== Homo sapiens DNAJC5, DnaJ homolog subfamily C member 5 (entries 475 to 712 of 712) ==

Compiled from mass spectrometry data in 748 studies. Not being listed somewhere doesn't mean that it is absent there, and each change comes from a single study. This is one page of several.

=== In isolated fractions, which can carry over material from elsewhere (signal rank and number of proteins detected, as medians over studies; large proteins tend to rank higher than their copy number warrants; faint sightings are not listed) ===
- NLF cells, plasma membrane — rank 170 of 4300 (1 study)
- ARPE-19 cells, late endosomes — rank 130 of 2400 (1 study)
- neuroblastoma xenograft, plasma membrane — rank 200 of 4300 (1 study)
- prefrontal cortex, extracellular vesicles — rank 90 of 820 (1 study)
- SH-SY5Y cells, plasma membrane — rank 220 of 4600 (1 study)
- hippocampus, extracellular vesicles — rank 99 of 870 (1 study)
- ascites, extracellular vesicles — rank 220 of 2900 (1 study)
- HL-60 cells, SMA-resistant membranes — rank 150 of 1400 (1 study)
- Kelly cells, plasma membrane — rank 250 of 3400 (1 study)
- brain, extracellular matrix — rank 150 of 1200 (1 study)
- prefrontal cortex, small extracellular vesicles — rank 100 of 510 (1 study)
- A549 cells, late endosomes (Homo sapiens with Influenza A virus) — rank 380 of 7200 (1 study)
- SK-N-AS cells, plasma membrane — rank 310 of 4400 (1 study)
- IMR-5 cells, plasma membrane — rank 320 of 4500 (1 study)
- retina, RIPA buffer extract — rank 350 of 4600 (1 study)
- ARPE-19 cells, early endosomes — rank 270 of 2600 (1 study)
- caudate nucleus, extracellular vesicles — rank 160 of 840 (1 study)
- SK-N-BE(2)-C cells, plasma membrane — rank 400 of 4900 (1 study)
- prefrontal cortex, large extracellular vesicles — rank 200 of 1100 (1 study)
- middle frontal gyrus, membranes — rank 250 of 1700 (1 study)
- PC-3 cells, extracellular vesicles — rank 210 of 1000 (1 study)
- NGP cells, plasma membrane — rank 520 of 5500 (1 study)
- MDA-MB-231 cells, extracellular vesicles — rank 340 of 1900 (3 studies, 290 to 540)
- appendix, lysosome-enriched fraction — rank 360 of 2100 (1 study)
- DOK cells, migrasomes — rank 380 of 2300 (1 study)
- frontal cortex, aggregate-depleted supernatant — rank 320 of 1500 (1 study)
- NB-EBC1 cells, plasma membrane — rank 600 of 5000 (1 study)
- HEK293F cells, microsomes — rank 510 of 3500 (1 study)
- HepG2 cells, mitochondria — rank 350 of 1700 (1 study)
- umbilical vein endothelial cells, mitochondria — rank 480 of 2900 (1 study)
- Caco-2 cells, membranes — rank 460 of 2600 (1 study)
- umbilical vein endothelial cells, mitochondria (Homo sapiens with Acinetobacter baumannii) — rank 470 of 2600 (1 study)
- LAPC-4 cells, extracellular vesicles — rank 700 of 5600 (1 study)
- THP-1 macrophages, lipid droplets — rank 370 of 1600 (1 study)
- HCT116 cells, membranes — rank 600 of 3800 (1 study)
- Ewing sarcoma xenograft tumors, plasma membrane (Homo sapiens with Mus musculus) — rank 430 of 1800 (1 study)
- IMR-90 cells, lysosomes — rank 370 of 1300 (1 study)
- SHEP21N cells, membranes — rank 590 of 3200 (1 study)
- HEK293T cells, extracellular vesicles — rank 530 of 2500 (1 study)
- rhabdomyosarcoma cells, membranes — rank 700 of 4500 (1 study)
- MCF10A cells, extracellular vesicles — rank 490 of 2100 (1 study)
- cerebral cortex, synaptoneurosomes — rank 800 of 5400 (1 study)
- C91/PL cells, virions (Homo sapiens with Human T-lymphotropic virus 1) — rank 500 of 2100 (1 study)
- A549 cells, early endosomes (Homo sapiens with Influenza A virus) — rank 980 of 7400 (1 study)
- Jurkat cells, extracellular vesicles — rank 780 of 4600 (1 study)
- retinal pigment epithelium, mitochondria-enriched fraction — rank 760 of 4100 (1 study)
- HEK293 cells, mitochondria — rank 620 of 2600 (2 studies, 400 to 830)
- iPSC-derived astrocytes, extracellular vesicles — rank 630 of 2700 (1 study)
- P493-6 cells, membranes — rank 640 of 2700 (1 study)
- U2OS cells, mitochondrial membranes — rank 760 of 3600 (1 study)
- HEK293T cells, lysosomes — rank 670 of 2700 (1 study)
- PANC-1 cells, extracellular vesicles — rank 650 of 2500 (1 study)
- SK-BR-3 cells, membranes — rank 690 of 2500 (1 study)
- amniotic fluid, extracellular vesicles — rank 810 of 3400 (1 study)
- myoblasts, membranes — rank 770 of 3000 (1 study)
- fetal cortex cerebroids, insoluble extracellular matrix fraction — rank 700 of 2500 (1 study)
- SH-SY5Y cells, mitochondria — rank 780 of 3000 (1 study)
- white matter, extracellular vesicles — rank 860 of 3500 (1 study)
- fibroblasts, mitochondria-enriched membranes — rank 850 of 3100 (1 study)
- MRC-5 cells, membranes — rank 810 of 2800 (1 study)
- hippocampus, lysis buffer extract — rank 1100 of 4300 (1 study)
- glioblastoma cells, mitochondria-associated membranes — rank 1500 of 7500 (1 study)
- U2OS cells, mitochondria-enriched membranes — rank 1100 of 3900 (1 study)
- retina, lysis buffer extract — rank 1300 of 4400 (1 study)
- HEK293T cells, microsomes — rank 1600 of 6400 (1 study)
- Huh7 cells, cytoplasm — rank 1600 of 5700 (1 study)
- IMR-90 cells, soluble fraction — rank 1900 of 7100 (1 study)

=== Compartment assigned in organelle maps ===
- plasma membrane — U2OS cells, Flp-In 293 cells, MRC-5 cells, fibroblasts, HFFF2 cells, HEK293 cells

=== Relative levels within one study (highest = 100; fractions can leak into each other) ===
- thyroid cancer cells 100, pleura cancer cell lines 97, central nervous system cancer cell lines 81, pancreas cancer cell lines 75, down to haematopoietic and lymphoid cancer cell lines 30
- HCC1419 cells 100, BT-20 cells 38, SUM149PT cells 35, MCF7 cells 34, down to CAL-51 cells 19
- foreskin fibroblasts 100, induced pluripotent stem cells 32, embryoid bodies 25
- RKO cells 100, HT-29 cells 67, induced pluripotent stem cells 26
- OCI-AML2 cells 100, PL-21 cells 88, THP-1 cells 87, Mono-Mac-6 cells 82, down to HEL92.1.7 cells 19
- SK-MEL-3 cells 100, SK-MEL-1 cells 79, RPMI-7951 cells 47, SH-4 cells 41, down to A375 cells 26
- CAL-33 cells 100, Jurkat cells 32, HEK293T cells 27, SK-N-AS cells 10
- SNU-387 cells 100, HepG2 cells 81, HuH-6 cells 78, SNU-182 cells 66, down to HLF cells 22
- MCF7 cells 100, NCI-H2030 cells 50, BLM cells 47, SK-MEL-2 cells 45, down to K562 cells 22
- SW1990 cells 100, PANC-1 cells 87, HPAC cells 67, MIA PaCa-2 cells 44, down to Panc 10.05 cells 29
- SNU-387 cells 100, HepG2 cells 82, Huh-6 cells 79, SNU-182 cells 67, down to PH5CH-LTm cells 12
- fractions of MDA-MB-231 cells: motile vesicles 100, large extracellular vesicles 74, blebbisomes 72, small extracellular vesicles 42

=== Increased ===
- RTCB knockout vs non-targeting control, both pre-treated with interferon alpha [human A549 lung adenocarcinoma cells pre-treated with interferon alpha]: quantified only in RTCB KO (n=4)
- bleomycin (60 ug/mL, 72 h) vs DMSO control [human A549 lung adenocarcinoma cells]: 1.6× (n=5)
- dexamethasone (1 µM, 48 h) vs untreated [human A549 lung adenocarcinoma cells]: 2.5× (n=4)
- cisplatin vs dimethylformamide vehicle [human A549 lung carcinoma cells]: 1.7× (n=5)
- osteogenic induction for 14 days vs growth medium (day 0), mock control cells [human ASC/TERT1 adipose-derived mesenchymal stem cells carrying an empty vector]: 1.6× (n=3)
- 24 h after induction vs uninduced, both DMSO vehicle [chromatin fraction of human BLaER1 cells]: 3.3× (n=3)
- 7 days storage vs immediate processing, citrate tube [large extracellular vesicles isolated from blood plasma of healthy adults]: quantified only in Citrate 7 d (n=3)
- day 70 vs day 0 of differentiation [human cerebral organoids derived from stem cells]: 2.2× (n=4)
- day 120 vs day 0 of differentiation [human cerebral organoids derived from stem cells]: 2.4× (n=4)
- differentiated cells vs stem cells [differentiated epithelial cells of human colon organoids grown in vitro vs stem cells of human colon organoids grown in vitro]: 1.7× (n=3)
- 1% O2 vs 20% O2 for 7 days [primary human coronary artery endothelial cells cultured for 7 days]: 2.1× (n=5)
- cortical organoids (BrainPhys medium) vs undifferentiated iPSCs [10-week cortical organoids differentiated from human induced pluripotent stem cells vs human induced pluripotent stem cells (UCLiOO017-A-1 line)]: 2.2× (n=3)
- conversion into adipocyte-like cells vs non-converted fibroblasts [normal human dermal fibroblasts cultured in vitro]: 1.5× (n=6)
- 14 days of differentiation (PBS) vs undifferentiated [human neural stem cells differentiated in culture for 14 days vs human neural stem cells in culture]: 1.9× (n=3)
- Alzheimer's disease (Braak 4-6) vs non-demented controls (Braak 0-3) [frontal cortex tissue homogenates from human donors]: 1.5× (n=30)
- HSV-1 infection 48 h vs 0 h [human gingival fibroblasts cultured in vitro]: 1.6× (n=3)
- HSV-1 infection 72 h vs 0 h [human gingival fibroblasts cultured in vitro]: 1.6× (n=3)
- YRDC knockdown vs control knockdown, both in high threonine medium [human GSC456 glioblastoma stem cells]: 1.5× (n=4)
- CB039 (24 h) vs DMSO [human HCT-116 colon cancer cells]: 1.7× (n=4)
- ATPAF1, ATPAF2 and FMC1 triple knockout vs wild type [mitoplasts from human HEK293 cells]: 1.8× (n=2)
- 14 days on 3D PDMS scaffolds vs day 0 [CD34-positive hematopoietic stem cells from mobilized peripheral blood of healthy donors, expanded in vitro]: 2.6× (n=4)
- Ngn2-induced neurons (18 days) vs hiPSCs [human hiPSC-derived Ngn2-induced neurons vs human hiPSCs]: 5.7× (n=2)
- differentiation time point 10 vs time point 1 [human iPSC-derived NGN2-induced glutamatergic neurons]: 3.9× (n=2)
- day 4 vs day 0 of neuronal differentiation [H9 human embryonic stem cells differentiating into induced neurons by NGN2 induction]: 1.5× (n=2)
- day 6 vs day 0 of neuronal differentiation [H9 human embryonic stem cells differentiating into induced neurons by NGN2 induction]: 1.5× (n=2)
- day 8 vs day 0 of neuronal differentiation [H9 human embryonic stem cells differentiating into induced neurons by NGN2 induction]: 2.2× (n=2)
- day 10 vs day 0 of neuronal differentiation [H9 human embryonic stem cells differentiating into induced neurons by NGN2 induction]: 2.4× (n=2); this study has 3 more such comparisons
- 9 days of differentiation vs undifferentiated iPSCs [human iPSC-derived NGN2-induced glial-free excitatory neurons (igNeurons) differentiated from iPSCs]: 14× (n=3)
- day 15 vs day 9 of differentiation [human iPSC-derived NGN2-induced glial-free excitatory neurons (igNeurons) differentiated from iPSCs]: 2× (n=3)
- day 40 neurons vs undifferentiated iPSCs [human iPSC-derived NGN2-induced glial-free excitatory neurons (igNeurons) differentiated from iPSCs]: 49× (n=3)
- day 7 of neuronal induction vs undifferentiated iPSCs [human iPSC-derived cells carrying doxycycline-inducible NGN2, cultured feeder-free]: 3.1× (n=3)
- day 14 of neuronal induction vs undifferentiated iPSCs [human iPSC-derived cells carrying doxycycline-inducible NGN2, cultured feeder-free]: 4.3× (n=3)
- day 17 of differentiation vs day 0 [human induced pluripotent stem cells differentiated into keratinocytes in culture]: 2.1× (n=5)
- day 7 of neuronal differentiation vs undifferentiated iPSCs [human KOLF2.1J iPSCs differentiated into neurons in culture]: 3.2× (n=5)
- day 10 of neuronal differentiation vs undifferentiated iPSCs [human KOLF2.1J iPSCs differentiated into neurons in culture]: 3.9× (n=5)
- day 14 of neuronal differentiation vs undifferentiated iPSCs [human KOLF2.1J iPSCs differentiated into neurons in culture]: 5× (n=5)
- day 21 of neuronal differentiation vs undifferentiated iPSCs [human KOLF2.1J iPSCs differentiated into neurons in culture]: 5.9× (n=5)
- day 28 of neuronal differentiation vs undifferentiated iPSCs [human KOLF2.1J iPSCs differentiated into neurons in culture]: 7.2× (n=5)
- day 5 vs day 0 of doxycycline-induced NGN3 differentiation [human NGN3-inducible iPSC-derived neurons (NGN3m line) differentiated in culture]: 2.5× (n=3)
- HSV-1 (MOI 0.1, 5 days) vs mock infection [human iPSC-derived (KOLF2.1J) neurons differentiated for 21 days]: 1.8× (n=3)
- HSV-1 (MOI 1, 5 days) vs mock infection [human iPSC-derived (KOLF2.1J) neurons differentiated for 21 days]: 1.6× (n=3)
- day 9 of differentiation vs day 0 iPSCs [human Ff-I01 iPSCs differentiated into hepatocyte-like cells in 2D culture]: 1.7× (n=3)
- day 11 of differentiation vs day 0 iPSCs [human Ff-I01 iPSCs differentiated into hepatocyte-like cells in 2D culture]: 2.1× (n=3)
- day 13 of differentiation vs day 0 iPSCs [human Ff-I01 iPSCs differentiated into hepatocyte-like cells in 2D culture]: 2.8× (n=3)
- day 17 of differentiation vs day 0 iPSCs [human Ff-I01 iPSCs differentiated into hepatocyte-like cells in 2D culture]: 4.3× (n=2)
- day 21 of differentiation vs day 0 iPSCs [human Ff-I01 iPSCs differentiated into hepatocyte-like cells in 2D culture]: 3.5× (n=3)
- erdafitinib-resistant vs parental [human JMSU1 bladder cancer cells]: 1.7× (n=3)
- MYLIP knockdown vs non-targeting control [lysosomes isolated by Lyso-IP from human K562 CRISPRi cells (total lysosomal extract)]: 1.7× (n=3)
- differentiation day 3 (72 h) vs proliferating myoblasts (day -1) [immortalized human KM155C25 skeletal muscle satellite cells]: 1.4× (n=3)
- differentiation day 4 (96 h) vs proliferating myoblasts (day -1) [immortalized human KM155C25 skeletal muscle satellite cells]: 1.6× (n=3)
- 10 nM R1881 vs ethanol vehicle [human LNCaP cells grown in charcoal-stripped serum medium]: 1.5× (n=3)
- CL1-5 cell line vs CL1-0 cell line [membrane proteins from human lung adenocarcinoma cell lines]: 2.4× (n=3)
- STARD7 shRNA knockdown vs control shRNA [human MCF7 breast cancer cells]: 2× (n=3)
- palbociclib (7 days) vs DMSO, in serum-containing medium [human MDA-MB-231 breast cancer cells]: 1.8× (n=2)
- palbociclib (7 days) vs DMSO, serum-free medium for the last 24 h [human MDA-MB-231 breast cancer cells]: 1.4× (n=3)
- E14 (1 µM, 18 h) vs DMSO [human MM.1S multiple myeloma cells]: 2.1× (n=4)
- BCL2 inhibitor (72 h) vs DMSO [human high-grade serous ovarian cancer cells]: 2× (n=3)
- doxycycline-induced EWSR1-FLI1 knockdown vs untreated [human RD-ES Ewing sarcoma cells with doxycycline-inducible EWSR1-FLI1 shRNA]: 1.7× (n=3)
- day 8 vs day 0 of neuronal induction, 2D culture [human ReNcell neural stem cells differentiated into neurons]: 1.9× (n=2)
- day 18 vs day 0 of neuronal induction, 2D culture [human ReNcell neural stem cells differentiated into neurons]: 2× (n=2)
- day 3 vs day 0 of neuronal induction, 3D culture [human ReNcell neural stem cells differentiated into neurons]: 1.7× (n=2)
- day 8 vs day 0 of neuronal induction, 3D culture [human ReNcell neural stem cells differentiated into neurons]: 2.1× (n=2)
- day 18 vs day 0 of neuronal induction, 3D culture [human ReNcell neural stem cells differentiated into neurons]: 2.2× (n=2)
- miR-143 mimic vs scrambled control miRNA [primary human retinal endothelial cells]: 2.9× (n=4)
- CTCF degradation by IAA (48 h) vs untreated [human SEM B-cell acute lymphoblastic leukemia cells carrying an auxin-inducible degron on CTCF]: 1.3× (n=3)
- differentiated vs undifferentiated, wild type [human SH-SY5Y neuroblastoma cells]: 2× (n=3)
- retinoic acid in 10% FBS for 6 days vs undifferentiated [human SH-SY5Y neuroblastoma cells]: 2.6× (n=3)
- differentiation for 10 days vs undifferentiated, wild type [human SH-SY5Y neuroblastoma cells]: 1.6× (n=3)
- MPP8 knockout vs non-targeting control [human SK-N-BE2 neuroblastoma cells expressing Cas9]: quantified only in MPP8 knockout (n=3)
- periprosthetic joint infection vs non-infectious arthroplasty failure [sonicate fluid from arthroplasty components removed at revision surgery from people]: 2.5× (n=24)
- MZ1-resistant vs parental [human SUM159 breast cancer cells]: 2.1× (n=4)
- hypoxia vs normoxia, both at pH 7.4 [human SW1222 colorectal cancer cells]: 2.5× (n=3)
- day 90 vs day 60 [intact dorsal forebrain-enriched telencephalic organoids grown from human H9 embryonic stem cells]: 1.5× (n=3)
- TNF plus cycloheximide (4 h) vs before treatment [culture supernatant of human THP-1 cells]: quantified only in 4 h (n=4)
- MVA infection (12 h) vs mock-infected (12 h) [PMA-differentiated human THP-1 macrophages]: 1.4× (n=2)
- MVA infection with cytosine arabinoside (12 h) vs mock-infected (12 h) [PMA-differentiated human THP-1 macrophages]: 1.5× (n=2)
- PMA-differentiated M0 macrophages vs undifferentiated THP-1 monocytes [PMA-differentiated human THP-1 macrophages vs human THP-1 cells]: 2.1× (n=3)
- 2% DMSO vs N2B27 medium without DMSO [human naive pluripotent stem cells differentiated in 2D culture toward trophectoderm]: 2×
- temozolomide for 6 days vs untreated [human U251 glioblastoma cells under continuous temozolomide treatment]: 1.7× (n=5)
- temozolomide for 10 days vs untreated [human U251 glioblastoma cells under continuous temozolomide treatment]: 1.7× (n=5)
- reconditioning with whole blood vs decellularized [tissue-engineered human veins]: 1.6× (n=15)
- TA shRNA knockdown vs no knockdown, both with doxycycline for 9 days [human WaGa Merkel cell carcinoma cells]: 2.7× (n=3)
- etoposide-resistant WERI-ETOR vs parental WERI-RB1 [human WERI-RB1 retinoblastoma cells]: 1.5× (n=5)

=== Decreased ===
- 22Rv1 prostate cancer cells vs benign RWPE-1 cells, both in MEM [human 22Rv1 prostate cancer cells vs human RWPE-1 benign prostate epithelial cells]: 4.7× (n=3)
- EBV infection (2 days) vs uninfected [primary B cells isolated from human peripheral blood and cultured]: 1.4× (n=3)
- embryoid bodies vs iPSCs [embryoid bodies differentiated from human hi12 iPSCs vs human hi12 induced pluripotent stem cells]: 1.3× (n=3)
- CSC-enriched spheroids in serum-free 3D culture vs adherent parental cells in serum-containing medium [human HCT116 colorectal cancer cells]: 4.8× (n=3)
- MARCHF6 knockout vs non-targeting control [human HEK293T cells]: 1.4× (n=3)
- HNF4A DNA-binding domain deletion vs wild type, at day 16 [immature hepatocytes (day 16 of differentiation) derived from human embryonic stem cells]: 2.5× (n=4)
- iPSC 201B7 vs parental dermal fibroblasts [human induced pluripotent stem cells 201B7 vs human dermal fibroblasts HDF1388 in culture]: 2.7× (n=3)
- day 60 vs day 5 of maturation, cTnC D65A mutant [human iPSC-derived cardiomyocytes]: quantified only in D65A day 5 (n=3)
- chronic BRAF-inhibitor resistant vs parental, both DMSO-treated [human K029A melanoma cells]: 1.5× (n=3)
- pomalidomide (24 h) vs DMSO [human MM.1S multiple myeloma cells]: 1.3× (n=2)
- 10 nM crenolanib plus 50 nM HPI-1 vs DMSO control [extracellular vesicles secreted by human MOLM-14 acute myeloid leukemia cells]: 1.3× (n=3)
- fragile X syndrome vs control [neurons differentiated from human pluripotent stem cells]: 1.5× (n=4)
- 48 h after enzymatic dissociation vs undissociated monolayer [human induced pluripotent stem cell-derived retinal pigment epithelium monolayers]: 1.7× (n=3)
- 10 µM TBBPS vs DMSO (4 days) [in vitro differentiated human SGBS adipocytes]: 1.5× (n=4)
- 10 µM TBBPS vs DMSO (8 days) [in vitro differentiated human SGBS adipocytes]: 1.6× (n=4)
- 10 µM TCBPS vs DMSO (8 days) [in vitro differentiated human SGBS adipocytes]: 1.7× (n=4)
- SW620 vs SW480 cells [human SW620 colorectal adenocarcinoma cells vs human SW480 colorectal adenocarcinoma cells]: 1.4× (n=3)
- DYRK1A knockdown (doxycycline 72 h) vs same cells without doxycycline [human U251 glioblastoma cells carrying doxycycline-inducible shRNA]: 1.6× (n=3)
- IFN-γ (24 h) vs untreated control at 24 h [human U-2 OS osteosarcoma cells]: 2.3× (n=3)

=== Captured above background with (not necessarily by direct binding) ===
- x-alk-IAA probe with UV vs without UV [neutravidin pull-downs of clicked probe-labeled proteins from human epithelial cancer cells]: quantified only in x-alk-IAA UV (n=4)
- HA lysosome IP vs FLAG control IP, both mepazine-treated [lysosome immunoprecipitates (LysoIP, HA-tagged) from patient-derived glioblastoma stem-like cells vs FLAG-tag control immunoprecipitates from patient-derived glioblastoma stem-like cells]: 6× (n=4)
- APEX2-CFTR WT pull-down vs non-transfected cells [streptavidin pull-downs of biotinylated proteins from human HEK293 cells]: quantified only in APEX2-CFTR WT (n=3)
- hydroxylamine-treated (S-palmitoylated protein enrichment) vs no hydroxylamine control [acyl-biotin exchange streptavidin pull-downs from human HEK293 cells]: quantified only in hydroxylamine (n=4)
- TMEM192-3xHA vs TMEM192-2xFLAG IP, in TECPR2 mutant cells [lysosome immunoprecipitations from human 293T cells expressing tagged TMEM192]: quantified only in MUT HA LysoIP (n=4)
- YnPal probe vs palmitic acid control [NeutrAvidin pull-downs of clicked lipid-probe-labelled proteins from human HEK293T cells]: quantified only in YnPal wild type (n=2)
- alk-16 labelling vs DMSO, both hydroxylamine eluted [click chemistry streptavidin pull-downs (hydroxylamine eluted) from human HEK293T cells]: quantified only in alk-16 (n=3)
- lysosomal APEX2 (LAMP1) vs cytosolic APEX2 (NES) [streptavidin pull-downs of APEX2-biotinylated proteins from human HEK293T cells]: 20× (n=3)
- late endosome/lysosome APEX2 (LAMTOR1) vs cytosolic APEX2 (NES) [streptavidin pull-downs of APEX2-biotinylated proteins from human HEK293T cells]: 12× (n=3)
- hydroxylamine-treated vs no-hydroxylamine control, oleic acid-treated cells [acyl-biotin exchange pull-downs from human umbilical vein endothelial cells (HUVEC)]: quantified only in OA +HA (n=2)
- Rab27a-APEX2 pull-down vs NES-APEX2 pull-down [streptavidin pull-downs of biotinylated proteins from human umbilical vein endothelial cells (HUVEC)]: 3.2× (n=3)
- Rab3b-APEX2 pull-down vs NES-APEX2 pull-down [streptavidin pull-downs of biotinylated proteins from human umbilical vein endothelial cells (HUVEC)]: 4.1× (n=3)

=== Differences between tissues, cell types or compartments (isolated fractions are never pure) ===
- late vs early endosomes, infected without amphotericin B [Homo sapiens A549 cells]: 3.7× higher (n=3)
- density fraction 7 (mitochondria-enriched EVs) vs fraction 4 (endo-lysosomal-enriched EVs) [extracellular vesicles isolated by density gradient from postmortem brain tissue of individuals with Alzheimer's disease]: 1.8× lower (n=8)
- density fraction 8 vs fraction 1 [extracellular vesicles isolated by density gradient from postmortem brain tissue of individuals with Alzheimer's disease]: 6.3× lower (n=5)
- membrane/organelle fraction vs cytosol, resting cells [Homo sapiens CD4+ T cells]: 4.1× higher (n=3)
- isolated cerebral vessels vs bulk cortical tissue [cortical brain tissue of healthy adult humans]: 4.1× lower (n=4)
- fibroblasts vs iPSCs [Homo sapiens]: 3.2× higher (n=3)
- foreskin fibroblasts vs HS980 embryonic stem cells [Homo sapiens]: 1.7× higher (n=3)
- plasma membrane vs crude membrane in HBMEC/ciB cells [Homo sapiens HBMEC/ciB cells]: 1.6× higher (n=3)
- plasma membrane vs crude membrane in hCMEC/D3 cells [Homo sapiens hCMEC/D3 cells]: 1.7× higher (n=3)
- microsomes vs cell lysate [human HEK293T cells expressing cleavable epitope-tagged SEC61b]: 1.6× higher (n=3)
- HT-29 cells vs iPSCs [Homo sapiens]: 2.2× higher (n=3)
- MoVes vs small EVs [extracellular vesicles from human MDA-MB-231 breast cancer cells]: 2.5× higher (n=3)
- hSYN1::dTomato+ neurons vs SOX2::EGFP+ progenitors at day 120 [Homo sapiens]: 1.4× higher (n=3)
- islets vs exocrine tissue, non-pregnant [Homo sapiens]: 1.9× higher (n=6)
- stroma vs tumor epithelium [Homo sapiens]: 1.8× lower (n=15)
- large EVs vs small EVs, both from non-demented controls [Homo sapiens prefrontal cortex]: 2.7× lower (n=3, technical repeats)
- RKO cells vs iPSCs [Homo sapiens]: 3.8× higher (n=3)
- skull vs pelvis [Homo sapiens]: 1.6× lower (n=15)
- small extracellular vesicles vs cell lysate [human SW620 colorectal cancer cells]: 9.5× higher (n=3)
- large extracellular vesicles vs cell lysate [human SW620 colorectal cancer cells]: 9.5× higher (n=3)
- small membrane-bound remnants vs cell lysate [human SW620 colorectal cancer cells]: 4.3× higher (n=3)
- extracellular vesicles vs whole cell lysate [Homo sapiens trophectoderm stem cells]: 2× higher (n=6)

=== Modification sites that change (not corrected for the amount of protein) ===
- K72 ubiquitination (GlyGly-Lys) (Q9H3Z4): SARS-CoV-2 infection (24 h) vs mock [human A549-ACE2 cells]: 2.7× higher (n=4)
- K72 ubiquitylation (GlyGly on lysine) (Q9H3Z4): atrial fibrillation vs sinus rhythm [left atrial appendage tissue of patients undergoing cardiac valve surgery]: 1.7× higher (n=3)
- S10 phosphorylation (Q9H3Z4): CT45 siRNA vs control siRNA, carboplatin [human 59M ovarian cancer cells]: 2× lower (n=4)
- S10 phosphorylation (Q9H3Z4): SARS-CoV-2 infection (24 h) vs mock [human A549-ACE2 cells]: 1.7× higher (n=3)
- S10 phosphorylation (Q9H3Z4): cardiac progenitor cell EVs (30 min) vs PBS [human HMEC-1 microvascular endothelial cells]: 1.6× higher (n=3)
- S10 phosphorylation (Q9H3Z4): 500 nM HSND80 (24 h) vs DMSO [human MDA-MB-231 breast cancer cells]: 2.4× higher (n=4)
- S10 phosphorylation (Q9H3Z4): z-VAD-FMK added to carfilzomib vs carfilzomib alone [human MM.1S multiple myeloma cells]: 2× lower (n=3)
- S10 phosphorylation (Q9H3Z4): cisplatin for 24 h vs untreated, V5 control cells [human OVCAR5 ovarian cancer cells]: 1.7× lower (n=4)
- S10 phosphorylation (Q9H3Z4): cisplatin for 24 h vs untreated, V5-CT45 cells [human OVCAR5 ovarian cancer cells]: 2.3× lower (n=4)
- S10 phosphorylation (Q9H3Z4): 2 µM rosiglitazone vs solvent control [differentiated human SGBS adipocytes at day 12]: 1.5× higher (n=4)
- S10 phosphorylation (Q9H3Z4): 8 days vs 0 min of differentiation [human pluripotent stem cells differentiating into cerebral organoids]: 1.5× higher (n=4)
- S12 phosphorylation (Q9H3Z4): CT45 siRNA vs control siRNA, untreated [human 59M ovarian cancer cells]: 1.6× lower (n=4)
- S12 phosphorylation (Q9H3Z4): CT45 siRNA vs control siRNA, carboplatin [human 59M ovarian cancer cells]: 2.1× lower (n=4)
- S12 phosphorylation (Q9H3Z4): MRTX1257 (24 h) vs DMSO [human NCI-H358 lung cancer cells]: 1.4× higher (n=4)
- S12 phosphorylation (Q9H3Z4): MRTX1257 (72 h) vs DMSO [human NCI-H358 lung cancer cells]: 1.5× higher (n=4)
- S12 phosphorylation (Q9H3Z4): 10% serum (10 min) vs untreated [human HepG2 cells]: 2× higher (n=4)
- S12 phosphorylation (Q9H3Z4): 8 days vs 0 min of differentiation [human pluripotent stem cells differentiating into cerebral organoids]: 1.7× higher (n=4)
- S15 phosphorylation (Q9H3Z4): CT45 siRNA vs control siRNA, carboplatin [human 59M ovarian cancer cells]: 1.9× lower (n=4)
- S15 phosphorylation (Q9H3Z4): lapatinib (24 h) vs DMSO [human OE19 oesophageal adenocarcinoma cells]: 2.3× higher (n=3)
- S8 phosphorylation (Q9H3Z4): 2 µM rosiglitazone vs solvent control [differentiated human SGBS adipocytes at day 12]: 1.6× higher (n=4)
- S8 phosphorylation (Q9H3Z4): differentiated adipocytes (solvent) vs preadipocytes [differentiated human SGBS adipocytes at day 12 vs human SGBS preadipocytes]: 3.6× higher (n=4)
- T11 phosphorylation (Q9H3Z4): 10 µM L41 (72 h) vs untreated [human U251 glioblastoma cells]: 39× lower (n=4)